**AASDHPPT L-aminoadipate-semialdehyde dehydrogenase-phosphopantetheinyl transferase, Macaca fascicularis**

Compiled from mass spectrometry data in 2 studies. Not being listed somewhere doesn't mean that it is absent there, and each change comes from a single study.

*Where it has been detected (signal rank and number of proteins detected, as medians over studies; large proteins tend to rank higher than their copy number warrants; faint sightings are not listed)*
  cerebral cortex — rank 1700 of 5300 (1 study)
  spinal cord — rank 2000 of 5200 (1 study)
  liver — rank 2600 of 4300 (1 study)